Rab27a, Small monomeric GTPase, Gallus gallus

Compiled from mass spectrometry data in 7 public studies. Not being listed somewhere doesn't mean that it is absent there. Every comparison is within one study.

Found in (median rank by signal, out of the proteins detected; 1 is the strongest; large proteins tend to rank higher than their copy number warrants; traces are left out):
embryonic fibroblasts	rank 1200 of 2300 (1 study)
DT40 cells	rank 1900 of 5100 (2 studies, 1800 to 2100)
bursa of Fabricius (Gallus gallus with Reticuloendotheliosis virus)	rank 2100 of 5600 (1 study)
midbrain	rank 2500 of 5800 (1 study)
chondrogenic micromass culture	rank 3200 of 5900 (1 study)
liver	rank 3600 of 5300 (1 study)

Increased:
day 15 vs day 1 of chondrogenic culture — chondrogenic micromass cultures from chicken embryonic limb bud chondroprogenitor cells — 1.9× (n=3)